**Danio rerio mccc2 (Methylcrotonoyl-CoA carboxylase 2 (beta)) [A2BIN5]**

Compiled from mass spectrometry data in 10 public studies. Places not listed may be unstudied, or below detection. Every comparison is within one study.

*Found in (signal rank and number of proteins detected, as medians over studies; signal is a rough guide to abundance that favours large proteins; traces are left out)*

ventricle [no. 180 of 5000 (1 study)]
atrium [no. 210 of 5300 (1 study)]
sperm [no. 310 of 4700 (1 study)]
heart [no. 210 of 1200 (1 study)]
heart atrium [no. 230 of 830 (1 study)]
heart ventricle [no. 240 of 440 (1 study)]
liver [no. 860 of 5200 (1 study)]
larva [no. 1200 of 6000 (1 study)]
larval trunk [no. 1100 of 5700 (1 study)]
PAC2 cells [no. 1400 of 6400 (1 study)]
eye [no. 1800 of 2700 (1 study)]